CD630_05570 Uridine kinase, Clostridioides difficile

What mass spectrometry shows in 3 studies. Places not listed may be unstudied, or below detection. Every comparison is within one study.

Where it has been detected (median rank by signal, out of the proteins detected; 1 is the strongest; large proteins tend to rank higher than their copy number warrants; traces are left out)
  cultured cells (Clostridioides difficile with Agathobacter rectalis) — no. 41 of 1700 (1 study)
  cultured cells — no. 360 of 1500 (2 studies, 98 to 620)

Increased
  co-culture with Agathobacter rectalis vs mono-culture — Clostridioides difficile 630 grown anaerobically in mGAM medium — 2x (n=4)
  spores vs vegetative cells — spores of Clostridioides difficile 630 vs vegetative cells of Clostridioides difficile 630 grown in culture — 2.5x (n=3)